Mus musculus Ighv1-85 – Immunoglobulin heavy variable 1-85 [A0A075B5Y6]

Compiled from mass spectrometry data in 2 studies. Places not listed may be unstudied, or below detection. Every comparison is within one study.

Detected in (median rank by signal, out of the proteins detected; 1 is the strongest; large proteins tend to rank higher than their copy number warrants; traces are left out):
spleen	no. 4900 of 8300 (1 study)
intestine	no. 5200 of 8000 (1 study)

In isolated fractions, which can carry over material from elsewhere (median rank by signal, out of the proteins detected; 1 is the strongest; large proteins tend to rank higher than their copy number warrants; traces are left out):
blood serum, depleted of abundant proteins	no. 150 of 570 (1 study)